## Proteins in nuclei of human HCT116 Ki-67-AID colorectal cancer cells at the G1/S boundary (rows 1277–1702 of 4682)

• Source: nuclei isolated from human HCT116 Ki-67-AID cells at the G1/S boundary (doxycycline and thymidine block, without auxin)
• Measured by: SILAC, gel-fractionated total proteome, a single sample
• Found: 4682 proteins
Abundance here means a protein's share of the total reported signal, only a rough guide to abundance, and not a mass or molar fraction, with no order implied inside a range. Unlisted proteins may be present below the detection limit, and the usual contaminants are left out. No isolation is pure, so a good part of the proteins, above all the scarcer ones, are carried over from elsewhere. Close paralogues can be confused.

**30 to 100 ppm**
gene	protein_name	known_location
ABCB10	ATP-binding cassette sub-family B member 10, mitochondrial	mitochondrion
ABCC3	ATP-binding cassette sub-family C member 3	basolateral cell membrane and basal cell membrane
ABCF2	ATP-binding cassette sub-family F member 2	
ABCF3	ATP-binding cassette sub-family F member 3	
ACACA	Acetyl-CoA carboxylase 1	cytoplasm and cytosol
ACTR2	Actin-related protein 2	cytoplasm and cytoskeleton
ADGRE5	Adhesion G protein-coupled receptor E5	cell membrane and secreted
AGO2	Protein argonaute-2	cytoplasm and p-body
AHCY	Adenosylhomocysteinase	cytoplasm and melanosome
ALDH5A1	Succinate-semialdehyde dehydrogenase, mitochondrial	mitochondrion
ALDH9A1	4-trimethylaminobutyraldehyde dehydrogenase	cytoplasm and cytosol
ALDOC	Fructose-bisphosphate aldolase C	
ALG1	Chitobiosyldiphosphodolichol beta-mannosyltransferase	endoplasmic reticulum
ALG13	UDP-N-acetylglucosamine transferase subunit ALG13	endoplasmic reticulum
ALG2	Alpha-1,3/1,6-mannosyltransferase ALG2	endoplasmic reticulum
ANAPC2	Anaphase-promoting complex subunit 2	
ANAPC5	Anaphase-promoting complex subunit 5	nucleus and cytoplasm
ANKRD22	Ankyrin repeat domain-containing protein 22	
ANP32A	Acidic leucine-rich nuclear phosphoprotein 32 family member A	nucleus and cytoplasm
ANXA4	Annexin A4	zymogen granule membrane
ANXA7	Annexin A7	
AP1S3	AP-1 complex subunit sigma-3	Golgi and cytoplasmic vesicle membrane
APRT	Adenine phosphoribosyltransferase	cytoplasm
ARF6	ADP-ribosylation factor 6	cytoplasm and cytosol
ARFIP1	Arfaptin-1	Golgi
ARGLU1	Arginine and glutamate-rich protein 1	nucleus and chromosome
ARHGEF2	Rho guanine nucleotide exchange factor 2	cytoplasm and cytoskeleton
ARID1A	AT-rich interactive domain-containing protein 1A	nucleus
ARL1	ADP-ribosylation factor-like protein 1	Golgi and membrane
ARMC1	Armadillo repeat-containing protein 1	cytoplasm and mitochondrion
ARMC10	Armadillo repeat-containing protein 10	endoplasmic reticulum and mitochondrion
ASCC3	Activating signal cointegrator 1 complex subunit 3	nucleus and cytoplasm
ATAD3B	ATPase family AAA domain-containing protein 3B	mitochondrion
ATIC	Bifunctional purine biosynthesis protein ATIC	cytoplasm and cytosol
ATP5F1D	ATP synthase F(1) complex subunit delta, mitochondrial	mitochondrion
ATP6AP1	V-type proton ATPase subunit S1	endoplasmic reticulum and cytoplasmic vesicle
ATP6AP2	Renin receptor	endoplasmic reticulum and lysosome
ATPAF2	ATP synthase mitochondrial F1 complex assembly factor 2	mitochondrion
BANF1	Barrier-to-autointegration factor	nucleus and chromosome
BCAS2	Pre-mRNA-splicing factor SPF27	nucleus and nucleolus
BCL2L13	Bcl-2-like protein 13	mitochondrion and nucleus
BDH1	D-beta-hydroxybutyrate dehydrogenase, mitochondrial	mitochondrion
BLTP2	Bridge-like lipid transfer protein family member 2	cell membrane and endoplasmic reticulum
BNIP1	Vesicle transport protein SEC20	endoplasmic reticulum and mitochondrion
C8orf82	UPF0598 protein C8orf82	
CACYBP	Calcyclin-binding protein	nucleus and cytoplasm
CALU	Calumenin	endoplasmic reticulum and Golgi
CAPN1	Calpain-1 catalytic subunit	cytoplasm and cell membrane
CBX3	Chromobox protein homolog 3	nucleus
CCDC51	Mitochondrial potassium channel	mitochondrion
CDC42	Cell division control protein 42 homolog	cell membrane and cytoplasm
CDC73	Parafibromin	nucleus
CDH1	Cadherin-1	cell junction and adherens junction
CDH3	Cadherin-3	cell membrane
CDK2	Cyclin-dependent kinase 2	cytoplasm and cytoskeleton
CEBPZ	CCAAT/enhancer-binding protein zeta	nucleus
CGN	Cingulin	cell junction and tight junction
CHAF1B	Chromatin assembly factor 1 subunit B	nucleus and cytoplasm
CHCHD3	MICOS complex subunit MIC19	mitochondrion and cytoplasm
CHD2	Chromodomain-helicase-DNA-binding protein 2	nucleus
CIRBP	Cold-inducible RNA-binding protein	nucleus and nucleoplasm
COIL	Coilin	nucleus and cajal body
COPB2	Coatomer subunit beta'	cytoplasm and cytosol
COPS2	COP9 signalosome complex subunit 2	cytoplasm and nucleus
COPS3	COP9 signalosome complex subunit 3	cytoplasm and nucleus
COQ6	Ubiquinone biosynthesis monooxygenase COQ6, mitochondrial	mitochondrion and Golgi
CORO7/PAM16	Coronin-7	Golgi and cytoplasmic vesicle
COX15	Heme A synthase COX15	mitochondrion
CREG1	Protein CREG1	secreted
CSNK2A1/CSNK2A3	Casein kinase II subunit alpha	nucleus
CTBP1	C-terminal-binding protein 1	cytoplasm and nucleus
CTR9	RNA polymerase-associated protein CTR9 homolog	nucleus
CTSA	Lysosomal protective protein	lysosome
CUL4B	Cullin-4B	cytoplasm and nucleus
CYB5R1	NADH-cytochrome b5 reductase 1	membrane
CYP4F11	Cytochrome P450 4F11	endoplasmic reticulum and microsome membrane
DBT	Lipoamide acyltransferase component of branched-chain alpha-keto acid dehydrogenase complex, mitochondrial	mitochondrion
DCAF13	DDB1- and CUL4-associated factor 13	nucleus and nucleolus
DCBLD2	Discoidin, CUB and LCCL domain-containing protein 2	membrane
DDX10	Probable ATP-dependent RNA helicase DDX10	cytoplasm and nucleus
DDX49	Probable ATP-dependent RNA helicase DDX49	nucleus and nucleolus
DDX50	ATP-dependent RNA helicase DDX50	nucleus and nucleolus
DDX51	ATP-dependent RNA helicase DDX51	nucleus and nucleolus
DOCK9	Dedicator of cytokinesis protein 9	endomembrane system
DPF2	Zinc finger protein ubi-d4	nucleus and cytoplasm
DPY30	Protein dpy-30 homolog	nucleus and Golgi
ECI2	Enoyl-CoA delta isomerase 2	mitochondrion and peroxisome
EHHADH	Peroxisomal bifunctional enzyme	peroxisome
EIF2AK2	Interferon-induced, double-stranded RNA-activated protein kinase	cytoplasm and nucleus
EIF3H	Eukaryotic translation initiation factor 3 subunit H	cytoplasm
EIF3M	Eukaryotic translation initiation factor 3 subunit M	cytoplasm
ELAC2	Zinc phosphodiesterase ELAC protein 2	mitochondrion and nucleus
ERCC3	General transcription and DNA repair factor IIH helicase/translocase subunit XPB	nucleus
ERGIC1	Endoplasmic reticulum-Golgi intermediate compartment protein 1	endoplasmic reticulum and Golgi
EXOC2	Exocyst complex component 2	midbody and midbody ring
EXOSC10	Exosome complex component 10	cytoplasm and nucleus
EXOSC2	Exosome complex component RRP4	cytoplasm and nucleus
EXOSC3	Exosome complex component RRP40	cytoplasm and nucleus
FAM120A	Constitutive coactivator of PPAR-gamma-like protein 1	cytoplasm and cell membrane
FAM98A	Protein FAM98A	
FBXL18	F-box/LRR-repeat protein 18	
FIS1	Mitochondrial fission 1 protein	mitochondrion and peroxisome
FLOT2	Flotillin-2	cell membrane and membrane
FRMD5	FERM domain-containing protein 5	membrane and cell junction
FUS	RNA-binding protein FUS	nucleus
GADD45GIP1	Large ribosomal subunit protein mL64	mitochondrion and nucleus
GART	Trifunctional purine biosynthetic protein adenosine-3	
GBA1	Lysosomal acid glucosylceramidase	lysosome
GCDH	Glutaryl-CoA dehydrogenase, mitochondrial	mitochondrion
GDAP1	Ganglioside-induced differentiation-associated protein 1	mitochondrion and cytoplasm
GDF15	Growth/differentiation factor 15	secreted
GDI1	Rab GDP dissociation inhibitor alpha	cytoplasm and Golgi
GDPD1	Lysophospholipase D GDPD1	cytoplasm and membrane
GIPC1	PDZ domain-containing protein GIPC1	cytoplasm and membrane
GNA13	Guanine nucleotide-binding protein subunit alpha-13	cell membrane and melanosome
GNAI1	Guanine nucleotide-binding protein G(i) subunit alpha-1	nucleus and cytoplasm
GNAS	Guanine nucleotide-binding protein G(s) subunit alpha isoforms short	cell membrane
GNPAT	Dihydroxyacetone phosphate acyltransferase	peroxisome
GNS	N-acetylglucosamine-6-sulfatase	lysosome
GOLGA2	Golgin subfamily A member 2	Golgi and endoplasmic reticulum
GOSR1	Golgi SNAP receptor complex member 1	Golgi
GTF2H4	General transcription factor IIH subunit 4	nucleus
GTF3C2	General transcription factor 3C polypeptide 2	nucleus
HCFC1	Host cell factor 1	cytoplasm and nucleus
HDAC2	Histone deacetylase 2	nucleus and cytoplasm
HDHD3	Haloacid dehalogenase-like hydrolase domain-containing protein 3	
HEATR5B	HEAT repeat-containing protein 5B	cytoplasm and perinuclear region
HEXA	Beta-hexosaminidase subunit alpha	lysosome
HLTF	Helicase-like transcription factor	cytoplasm and nucleus
HMGCL	Hydroxymethylglutaryl-CoA lyase, mitochondrial	mitochondrion and peroxisome
HSD17B7	3-keto-steroid reductase/17-beta-hydroxysteroid dehydrogenase 7	endoplasmic reticulum
HSP90AB2P	Putative heat shock protein HSP 90-beta 2	cytoplasm
HSPA13	Heat shock 70 kDa protein 13	microsome and endoplasmic reticulum
HSPH1	Heat shock protein 105 kDa	cytoplasm
HTATIP2	Protein HTATIP2	cytoplasm
HUWE1	E3 ubiquitin-protein ligase HUWE1	cytoplasm and nucleus
ILK	Scaffold protein ILK	cell junction and focal adhesion
ILKAP	Integrin-linked kinase-associated serine/threonine phosphatase 2C	cytoplasm
IMP4	U3 small nucleolar ribonucleoprotein protein IMP4	nucleus and nucleolus
INTS4	Integrator complex subunit 4	nucleus and cytoplasm
IRF2BPL	Probable E3 ubiquitin-protein ligase IRF2BPL	nucleus
ITGAV	Integrin alpha-V	cell membrane and cell junction
ITPR2	Inositol 1,4,5-trisphosphate-gated calcium channel ITPR2	endoplasmic reticulum and cytoplasmic vesicle
ITPRIP	Inositol 1,4,5-trisphosphate receptor-interacting protein	cell membrane and nucleus
KIDINS220	Kinase D-interacting substrate of 220 kDa	membrane and late endosome
KPNA3	Importin subunit alpha-4	cytoplasm and nucleus
KPNA4	Importin subunit alpha-3	cytoplasm and nucleus
LACTB2	Endoribonuclease LACTB2	mitochondrion
LASP1	LIM and SH3 domain protein 1	cytoplasm and cell cortex
LEMD2	LEM domain-containing protein 2	nucleus and cytoplasm
LEMD3	Inner nuclear membrane protein Man1	nucleus
LIN7C	Protein lin-7 homolog C	cell membrane and basolateral cell membrane
LMF2	Lipase maturation factor 2	endoplasmic reticulum
LRPAP1	Alpha-2-macroglobulin receptor-associated protein	rough endoplasmic reticulum lumen and endoplasmic reticulum
LRRC8A	Volume-regulated anion channel subunit LRRC8A	cell membrane and lysosome
LRRC8E	Volume-regulated anion channel subunit LRRC8E	cell membrane and endoplasmic reticulum
LSM8	U6 snRNA-associated Sm-like protein LSm8	nucleus
LTA4H	Leukotriene A-4 hydrolase	cytoplasm
MAGEB2	Melanoma-associated antigen B2	
MAK16	Protein MAK16 homolog	nucleus and nucleolus
MAL2	Protein MAL2	cell membrane and apical cell membrane
MAN2A1	Alpha-mannosidase 2	Golgi
MAPT	Microtubule-associated protein tau	cytoplasm and cytosol
MARCHF5	E3 ubiquitin-protein ligase MARCHF5	mitochondrion and endoplasmic reticulum
MBD3	Methyl-CpG-binding domain protein 3	nucleus and chromosome
MCAT	Malonyl-CoA-acyl carrier protein transacylase, mitochondrial	mitochondrion
MCM3AP	Germinal-center associated nuclear protein	nucleus and nuclear pore complex
MED1	Mediator of RNA polymerase II transcription subunit 1	nucleus
MED4	Mediator of RNA polymerase II transcription subunit 4	nucleus
MEN1	Menin	nucleus
MESD	LRP chaperone MESD	endoplasmic reticulum
METAP2	Methionine aminopeptidase 2	cytoplasm
MFSD10	Major facilitator superfamily domain-containing protein 10	nucleus and cell membrane
MLEC	Malectin	endoplasmic reticulum
MPST	3-mercaptopyruvate sulfurtransferase	cytoplasm and mitochondrion
MRM1	rRNA methyltransferase 1, mitochondrial	mitochondrion
MRPL10	Large ribosomal subunit protein uL10m	mitochondrion
MRPL18	Large ribosomal subunit protein uL18m	mitochondrion
MRPL21	Large ribosomal subunit protein bL21m	mitochondrion
MRPL40	Large ribosomal subunit protein mL40	mitochondrion
MRPL43	Large ribosomal subunit protein mL43	mitochondrion
MRPL46	Large ribosomal subunit protein mL46	mitochondrion
MRPL48	Large ribosomal subunit protein mL48	mitochondrion
MRPL53	Large ribosomal subunit protein mL53	mitochondrion
MRPL58	Large ribosomal subunit protein mL62	mitochondrion
MRPL9	Large ribosomal subunit protein bL9m	mitochondrion
MRPS16	Small ribosomal subunit protein bS16m	mitochondrion
MRPS27	Small ribosomal subunit protein mS27	cytoplasm and mitochondrion
MRPS35	Small ribosomal subunit protein mS35	mitochondrion
MT-ATP6	ATP synthase F(0) complex subunit a	mitochondrion
MTA3	Metastasis-associated protein MTA3	nucleus and cytoplasm
MTAP	S-methyl-5'-thioadenosine phosphorylase	cytoplasm and nucleus
MTIF2	Translation initiation factor IF-2, mitochondrial	mitochondrion
MYH14	Myosin-14	
MYO18A	Unconventional myosin-XVIIIa	Golgi and cytoplasm
MYO19	Unconventional myosin-XIX	mitochondrion and cytoplasm
NAA10	N-alpha-acetyltransferase 10	cytoplasm and nucleus
NAA15	N-alpha-acetyltransferase 15, NatA auxiliary subunit	cytoplasm and nucleus
NADK2	NAD kinase 2, mitochondrial	mitochondrion
NARS2	Asparaginyl-tRNA synthetase	mitochondrion
NCSTN	Nicastrin	membrane and cytoplasmic vesicle membrane
NDUFAF4	NADH dehydrogenase [ubiquinone] 1 alpha subcomplex assembly factor 4	mitochondrion and membrane
NFIC	Nuclear factor 1 C-type	nucleus
NGDN	Neuroguidin	nucleus and nucleolus
NIPBL	Nipped-B-like protein	nucleus and chromosome
NLE1	Notchless protein homolog 1	nucleus and nucleolus
NLN	Neurolysin, mitochondrial	mitochondrion and cytoplasm
NOL9	Polynucleotide 5'-hydroxyl-kinase NOL9	nucleus and nucleolus
NOP9	Nucleolar protein 9	
NPC1	NPC intracellular cholesterol transporter 1	late endosome membrane and lysosome
NPLOC4	Nuclear protein localization protein 4 homolog	cytoplasm and cytosol
NSA2	Ribosome biogenesis protein NSA2 homolog	nucleus and nucleolus
NTPCR	Cancer-related nucleoside-triphosphatase	
NUP35	Nucleoporin NUP35	nucleus and nuclear pore complex
NUP50	Nuclear pore complex protein Nup50	nucleus and nuclear pore complex
OAS3	2'-5'-oligoadenylate synthase 3	cytoplasm and nucleus
OLA1	Obg-like ATPase 1	cytoplasm and nucleus
OXSM	3-oxoacyl-[acyl-carrier-protein] synthase, mitochondrial	mitochondrion
PAICS	Bifunctional phosphoribosylaminoimidazole carboxylase/phosphoribosylaminoimidazole succinocarboxamide synthetase	
PARK7	Parkinson disease protein 7	cell membrane and cytoplasm
PARP14	Protein mono-ADP-ribosyltransferase PARP14	nucleus and cytoplasm
PARP4	Protein mono-ADP-ribosyltransferase PARP4	cytoplasm and nucleus
PARVA	Alpha-parvin	cell junction and focal adhesion
PATJ	InaD-like protein	cell junction and tight junction
PCID2	PCI domain-containing protein 2	cytoplasm and nucleus
PCYOX1L	Prenylcysteine oxidase 1-like	secreted
PDCD10	Programmed cell death protein 10	cytoplasm and Golgi
PDCD6IP	Programmed cell death 6-interacting protein	cytoplasm and cytosol
PDIA5	Protein disulfide-isomerase A5	endoplasmic reticulum
PDLIM7	PDZ and LIM domain protein 7	cytoplasm and cytoskeleton
PDPR	Pyruvate dehydrogenase phosphatase regulatory subunit, mitochondrial	mitochondrion
PDS5B	Sister chromatid cohesion protein PDS5 homolog B	nucleus
PEX11B	Peroxisomal membrane protein 11B	peroxisome
PFKP	ATP-dependent 6-phosphofructokinase, platelet type	cytoplasm
PGD	6-phosphogluconate dehydrogenase, decarboxylating	cytoplasm
PGRMC2	Membrane-associated progesterone receptor component 2	membrane and nucleus
PHGDH	D-3-phosphoglycerate dehydrogenase	
PI4KA	Phosphatidylinositol 4-kinase alpha	cytoplasm and cell membrane
PIP4K2C	Phosphatidylinositol 5-phosphate 4-kinase type-2 gamma	endoplasmic reticulum and cytoplasm
PISD	Phosphatidylserine decarboxylase proenzyme, mitochondrial	mitochondrion and cytoplasm
PLAUR	Urokinase plasminogen activator surface receptor	cell membrane and cell projection
PLCB3	1-phosphatidylinositol 4,5-bisphosphate phosphodiesterase beta-3	cytoplasm and membrane
PLCD3	1-phosphatidylinositol 4,5-bisphosphate phosphodiesterase delta-3	membrane and cytoplasm
PLOD3	Multifunctional procollagen lysine hydroxylase and glycosyltransferase LH3	rough endoplasmic reticulum and endoplasmic reticulum
PLS1	Plastin-1	cytoplasm and cell projection
PNKP	Bifunctional polynucleotide phosphatase/kinase	nucleus and chromosome
PNO1	RNA-binding protein PNO1	nucleus and nucleolus
POFUT1	GDP-fucose protein O-fucosyltransferase 1	endoplasmic reticulum
POGZ	Pogo transposable element with ZNF domain	nucleus and chromosome
POLDIP3	Polymerase delta-interacting protein 3	nucleus and cytoplasm
POLR2C	DNA-directed RNA polymerase II subunit RPB3	nucleus
POLR2H	DNA-directed RNA polymerases I, II, and III subunit RPABC3	nucleus and nucleolus
POP1	Ribonucleases P/MRP protein subunit POP1	nucleus and nucleolus
PPOX	Protoporphyrinogen oxidase	mitochondrion
PPP1R9B	Neurabin-2	cytoplasm and cytoskeleton
PPT1	Palmitoyl-protein thioesterase 1	lysosome and secreted
PRKACB/PRKACA	cAMP-dependent protein kinase catalytic subunit beta	cytoplasm and cell membrane
PRKAR2A	cAMP-dependent protein kinase type II-alpha regulatory subunit	cytoplasm and cell membrane
PRKCD	Protein kinase C delta type	cytoplasm and perinuclear region
PRP4K	Serine/threonine-protein kinase PRP4 homolog	nucleus and chromosome
PRPF31	U4/U6 small nuclear ribonucleoprotein Prp31	nucleus and cajal body
PRPF38B	Pre-mRNA-splicing factor 38B	nucleus
PSAP	Prosaposin	lysosome and secreted
PSIP1	PC4 and SFRS1-interacting protein	nucleus
PSMA2	Proteasome subunit alpha type-2	cytoplasm and nucleus
PSMA4	Proteasome subunit alpha type-4	cytoplasm and nucleus
PSMA6	Proteasome subunit alpha type-6	cytoplasm and nucleus
PSMA7	Proteasome subunit alpha type-7	cytoplasm and nucleus
PSMB1	Proteasome subunit beta type-1	cytoplasm and nucleus
PSMB3	Proteasome subunit beta type-3	cytoplasm and nucleus
PSMC1	26S proteasome regulatory subunit 4	cytoplasm and nucleus
PSMC3	26S proteasome regulatory subunit 6A	cytoplasm and nucleus
PSME3	Proteasome activator complex subunit 3	nucleus and cytoplasm
PTBP3	Polypyrimidine tract-binding protein 3	
PTDSS1	Phosphatidylserine synthase 1	endoplasmic reticulum
PTGFRN	Prostaglandin F2 receptor negative regulator	endoplasmic reticulum and Golgi
PTPMT1	Phosphatidylglycerophosphatase and protein-tyrosine phosphatase 1	mitochondrion
PYGB	Glycogen phosphorylase, brain form	
QRSL1	Glutamyl-tRNA(Gln) amidotransferase subunit A, mitochondrial	mitochondrion
RAB11FIP1	Rab11 family-interacting protein 1	recycling endosome and cytoplasmic vesicle
RAB13	Ras-related protein Rab-13	cell membrane and cytoplasmic vesicle membrane
RAB1B	Ras-related protein Rab-1B	cytoplasm and membrane
RAB5A	Ras-related protein Rab-5A	cell membrane and early endosome membrane
RAC1	Ras-related C3 botulinum toxin substrate 1	cell membrane and melanosome
RACGAP1	Rac GTPase-activating protein 1	nucleus and cytoplasm
RALA	Ras-related protein Ral-A	cell membrane and cleavage furrow
RAP2A	Ras-related protein Rap-2a	midbody and cell projection
RBM15	RNA-binding protein 15	nucleus and nucleoplasm
RBM28	RNA-binding protein 28	nucleus and nucleolus
RBM4	RNA-binding protein 4	nucleus and nucleolus
RBM42	RNA-binding protein 42	nucleus and cytoplasm
RCE1	CAAX prenyl protease 2	endoplasmic reticulum
RCN1	Reticulocalbin-1	endoplasmic reticulum
RDH14	Retinol dehydrogenase 14	
RFC1	Replication factor C subunit 1	nucleus
RFC4	Replication factor C subunit 4	nucleus
RHOF	Rho-related GTP-binding protein RhoF	cell membrane and cytoplasm
RHOT1	Mitochondrial Rho GTPase 1	mitochondrion
RHOT2	Mitochondrial Rho GTPase 2	mitochondrion
RMDN3	Regulator of microtubule dynamics protein 3	mitochondrion and cytoplasm
RNF20	E3 ubiquitin-protein ligase BRE1A	nucleus
RNF40	E3 ubiquitin-protein ligase BRE1B	nucleus
RNPS1	RNA-binding protein with serine-rich domain 1	nucleus and cytoplasm
ROCK2	Rho-associated protein kinase 2	cytoplasm and cell membrane
RPA1	Replication protein A 70 kDa DNA-binding subunit	nucleus and pml body
RPF1	Ribosome production factor 1	nucleus and nucleolus
RPL21	Large ribosomal subunit protein eL21	cytoplasm and cytosol
RPL23A	Large ribosomal subunit protein uL23	cytoplasm and nucleus
RPL31	Large ribosomal subunit protein eL31	cytoplasm
RPP30	Ribonuclease P protein subunit p30	nucleus and nucleolus
RPS20	Small ribosomal subunit protein uS10	cytoplasm
RPS21	Small ribosomal subunit protein eS21	cytoplasm and cytosol
RRAS2	Ras-related protein R-Ras2	cell membrane and Golgi
RRP15	RRP15-like protein	
RRP1B	Ribosomal RNA processing protein 1 homolog B	nucleus and nucleolus
RTCA	RNA 3'-terminal phosphate cyclase	nucleus and nucleoplasm
S100A14	Protein S100-A14	cytoplasm
SAMD9	Sterile alpha motif domain-containing protein 9	cytoplasm
SARNP	SAP domain-containing ribonucleoprotein	nucleus
SART1	U4/U6.U5 tri-snRNP-associated protein 1	nucleus
SART3	Spliceosome associated factor 3, U4/U6 recycling protein	nucleus and nucleoplasm
SBF1	Myotubularin-related protein 5	cytoplasm and perinuclear region
SCAF8	SR-related and CTD-associated factor 8	nucleus
SDCBP	Syntenin-1	cell junction and focal adhesion
SDF2L1	Stromal cell-derived factor 2-like protein 1	endoplasmic reticulum
SDHB	Succinate dehydrogenase [ubiquinone] iron-sulfur subunit, mitochondrial	mitochondrion
SDR39U1	Epimerase family protein SDR39U1	
SEC11C	Signal peptidase complex catalytic subunit SEC11C	endoplasmic reticulum
SENP3	Sentrin-specific protease 3	nucleus and nucleolus
SEPTIN10	Septin-10	cytoplasm and cytoskeleton
SERBP1	SERPINE1 mRNA-binding protein 1	cytoplasm and nucleus
SFN	14-3-3 protein sigma	cytoplasm and nucleus
SIGMAR1	Sigma non-opioid intracellular receptor 1	nucleus and cytoplasmic vesicle
SIN3A	Paired amphipathic helix protein Sin3a	nucleus and nucleolus
SIPA1L3	Signal-induced proliferation-associated 1-like protein 3	apical cell membrane
SLC12A2	Solute carrier family 12 member 2	basolateral cell membrane
SLC27A2	Long-chain fatty acid transport protein 2	endoplasmic reticulum and peroxisome
SLC29A1	Equilibrative nucleoside transporter 1	basolateral cell membrane and apical cell membrane
SLC30A7	Zinc transporter 7	Golgi and cytoplasmic vesicle
SLC44A1	Choline transporter-like protein 1	cell membrane and mitochondrion
SLC7A11	Cystine/glutamate transporter	cell membrane and cell projection
SLC7A5	Large neutral amino acids transporter small subunit 1	apical cell membrane and cell membrane
SLIRP	SRA stem-loop-interacting RNA-binding protein, mitochondrial	mitochondrion and nucleus
SMARCB1	SWI/SNF-related matrix-associated actin-dependent regulator of chromatin subfamily B member 1	nucleus
SMARCC2	SWI/SNF complex subunit SMARCC2	nucleus
SMPDL3B	Acid sphingomyelinase-like phosphodiesterase 3b	secreted and cell membrane
SNRPA	U1 small nuclear ribonucleoprotein A	nucleus
SNRPB2	U2 small nuclear ribonucleoprotein B''	nucleus
SNW1	SNW domain-containing protein 1	nucleus
SNX9	Sorting nexin-9	cytoplasmic vesicle membrane and cell membrane
SOD1	Superoxide dismutase [Cu-Zn]	cytoplasm and nucleus
SP100	Nuclear autoantigen Sp-100	nucleus and pml body
SPOUT1	28S rRNA (uridine-N(3))-methyltransferase	cytoplasm and cytoskeleton
SRP72	Signal recognition particle subunit SRP72	cytoplasm and endoplasmic reticulum
SRRT	Serrate RNA effector molecule homolog	nucleus and nucleoplasm
SRSF11	Serine/arginine-rich splicing factor 11	nucleus
SRSF2	Serine/arginine-rich splicing factor 2	nucleus and nucleoplasm
STAG2	Cohesin subunit SA-2	nucleus and chromosome
STAT1	Signal transducer and activator of transcription 1-alpha/beta	cytoplasm and nucleus
STRBP	Spermatid perinuclear RNA-binding protein	cytoplasm
STX12	Syntaxin-12	endosome membrane and Golgi
STX18	Syntaxin-18	endoplasmic reticulum and Golgi
STX7	Syntaxin-7	early endosome membrane
STXBP2	Syntaxin-binding protein 2	
SUCLA2	Succinate--CoA ligase [ADP-forming] subunit beta, mitochondrial	mitochondrion
SUCLG1	Succinate--CoA ligase [ADP/GDP-forming] subunit alpha, mitochondrial	mitochondrion
SUPT5H	Transcription elongation factor SPT5	nucleus
SURF1	Surfeit locus protein 1	mitochondrion
SYNJ2BP	Synaptojanin-2-binding protein	mitochondrion
SYNM	Synemin	cytoplasm and cytoskeleton
TACO1	Translational activator of cytochrome c oxidase 1	mitochondrion
TAF2	Transcription initiation factor TFIID subunit 2	nucleus
TAMM41	Phosphatidate cytidylyltransferase, mitochondrial	mitochondrion
TAP2	Antigen peptide transporter 2	endoplasmic reticulum
TASOR	Protein TASOR	nucleus and chromosome
TBC1D10B	TBC1 domain family member 10B	cytoplasm and cell membrane
TERF2	Telomeric repeat-binding factor 2	nucleus and chromosome
TFCP2	Alpha-globin transcription factor CP2	nucleus
THOC6	THO complex subunit 6	nucleus
TJP2	Tight junction protein 2	cell junction and adherens junction
TJP3	Tight junction protein ZO-3	cell membrane and cell junction
TLCD1	TLC domain-containing protein 1	cell membrane
TM9SF1	Transmembrane 9 superfamily member 1	lysosome and cytoplasmic vesicle
TMED2	Transmembrane emp24 domain-containing protein 2	cytoplasmic vesicle membrane and cytoplasmic vesicle
TMED4	Transmembrane emp24 domain-containing protein 4	endoplasmic reticulum
TMEM11	Transmembrane protein 11, mitochondrial	mitochondrion
TMEM161A	Transmembrane protein 161A	membrane
TMEM201	Transmembrane protein 201	nucleus and cytoplasm
TMOD3	Tropomodulin-3	cytoplasm and cytoskeleton
TNFRSF10B	Tumor necrosis factor receptor superfamily member 10B	membrane
TRAM1	Translocating chain-associated membrane protein 1	endoplasmic reticulum
TRIOBP	TRIO and F-actin-binding protein	nucleus and cytoplasm
TRPM4	Transient receptor potential cation channel subfamily M member 4	cell membrane and endoplasmic reticulum
TSN	Translin	cytoplasm and nucleus
TTC19	Tetratricopeptide repeat protein 19, mitochondrial	mitochondrion
TUBB3	Tubulin beta-3 chain	cytoplasm and cytoskeleton
TUBG1/TUBG2	Tubulin gamma-1 chain	cytoplasm and cytoskeleton
TXNRD1	Thioredoxin reductase 1, cytoplasmic	cytoplasm and nucleus
UBAP2L	Ubiquitin-associated protein 2-like	nucleus and chromosome
UBQLN1	Ubiquilin-1	cytoplasm and nucleus
UBR4	E3 ubiquitin-protein ligase UBR4	cytoplasm and cytoskeleton
UGT8	2-hydroxyacylsphingosine 1-beta-galactosyltransferase	membrane and endoplasmic reticulum
UNC45A	Protein unc-45 homolog A	cytoplasm and perinuclear region
UQCRH	Cytochrome b-c1 complex subunit 6, mitochondrial	mitochondrion
UQCRQ	Cytochrome b-c1 complex subunit 8	mitochondrion
USO1	General vesicular transport factor p115	cytoplasm and cytosol
USP10	Ubiquitin carboxyl-terminal hydrolase 10	cytoplasm and nucleus
USP36	Ubiquitin carboxyl-terminal hydrolase 36	nucleus and nucleolus
USP48	Ubiquitin carboxyl-terminal hydrolase 48	cytoplasm and nucleus
UTP25	U3 small nucleolar RNA-associated protein 25 homolog	nucleus and nucleolus
UTP3	Something about silencing protein 10	nucleus and nucleolus
VAPA	Vesicle-associated membrane protein-associated protein A	endoplasmic reticulum and cell membrane
VKORC1L1	Vitamin K epoxide reductase complex subunit 1-like protein 1	endoplasmic reticulum
VMP1	Vacuole membrane protein 1	endoplasmic reticulum and cell membrane
VPS45	Vacuolar protein sorting-associated protein 45	Golgi and endosome membrane
WASF2	Actin-binding protein WASF2	cytoplasm and cytoskeleton
WBP11	WW domain-binding protein 11	nucleus and cytoplasm
WDR1	WD repeat-containing protein 1	cytoplasm and cytoskeleton
WFS1	Wolframin	endoplasmic reticulum and cytoplasmic vesicle
YARS1	Tyrosine--tRNA ligase, cytoplasmic	cytoplasm and nucleus
YES1	Tyrosine-protein kinase Yes	cell membrane and cytoplasm
YY1/ZFP42	Transcriptional repressor protein YY1	nucleus
ZNF148	Zinc finger protein 148	nucleus
ZNF326	DBIRD complex subunit ZNF326	nucleus
ZNF512	Zinc finger protein 512	nucleus
ZNG1C/ZNG1A/ZNG1B/…	Zinc-regulated GTPase metalloprotein activator 1C	nucleus